== Acinetobacter baumannii ptk – Tyrosine-protein kinase Ptk [D0CEW0] ==

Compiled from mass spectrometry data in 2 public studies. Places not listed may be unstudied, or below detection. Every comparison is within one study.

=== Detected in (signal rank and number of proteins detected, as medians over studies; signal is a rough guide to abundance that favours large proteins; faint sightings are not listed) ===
  cultured cells: rank 310 of 2000 (2 studies, 260 to 360)

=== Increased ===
  surA skp degP triple knockout vs wild type [membrane fractions of Acinetobacter baumannii AB5075 grown in LB]: 1.6× (n=3)

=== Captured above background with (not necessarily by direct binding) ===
  XP probe pull-down vs DMSO without probe [avidin pull-downs from Acinetobacter baumannii ATCC 19606 cells]: 2.1× (n=3)